LSM family member 14B (LSM14B), Bos taurus

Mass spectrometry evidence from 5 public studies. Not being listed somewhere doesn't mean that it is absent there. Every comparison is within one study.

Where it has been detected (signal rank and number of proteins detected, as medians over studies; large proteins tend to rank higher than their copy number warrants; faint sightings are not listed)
  4-6 cell embryo: no. 340 of 1600 (1 study)
  8-12 cell embryo: no. 380 of 1600 (1 study)
  embryo: no. 500 of 1700 (1 study)
  oocytes: no. 440 of 700 (2 studies, 370 to 520)
  testis: no. 2200 of 4400 (1 study)